Microtubule associated protein RP/EB family member 3 (LOC100050599) in Equus caballus

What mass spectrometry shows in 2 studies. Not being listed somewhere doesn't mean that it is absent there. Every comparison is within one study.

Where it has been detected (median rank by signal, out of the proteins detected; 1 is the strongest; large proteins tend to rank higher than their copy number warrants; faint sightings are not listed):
  articular cartilage	#240 of 3000 (1 study)
  superficial digital flexor tendon	#360 of 4600 (1 study)
  deep digital flexor tendon	#580 of 3900 (1 study)
  common digital extensor tendon	#680 of 3800 (1 study)

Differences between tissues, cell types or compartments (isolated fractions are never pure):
  superficial digital flexor tendon vs common digital extensor tendon [Equus caballus]: 2.1× higher (n=19)